**Oryza sativa OsJ_28274 (60S ribosomal export protein NMD3)**

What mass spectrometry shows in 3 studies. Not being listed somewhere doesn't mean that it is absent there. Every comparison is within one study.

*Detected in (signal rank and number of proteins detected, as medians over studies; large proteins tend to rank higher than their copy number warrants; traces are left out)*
cultured cells: rank 480 of 1900 (1 study)

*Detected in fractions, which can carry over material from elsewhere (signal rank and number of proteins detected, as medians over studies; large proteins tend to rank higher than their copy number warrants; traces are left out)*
mature grain, starch granules: rank 150 of 1200 (1 study)
leaf, plasma membrane: rank 500 of 2000 (1 study)